Q804E5 – Beta globin, Gasterosteus aculeatus

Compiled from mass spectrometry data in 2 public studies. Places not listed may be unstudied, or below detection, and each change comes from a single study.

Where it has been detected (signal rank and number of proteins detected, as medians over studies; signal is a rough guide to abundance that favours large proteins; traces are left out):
gill	no. 4 of 1200 (1 study)
body cavity fluid	no. 4 of 150 (1 study)
body cavity fluid (Gasterosteus aculeatus with Schistocephalus solidus)	no. 10 of 180 (1 study)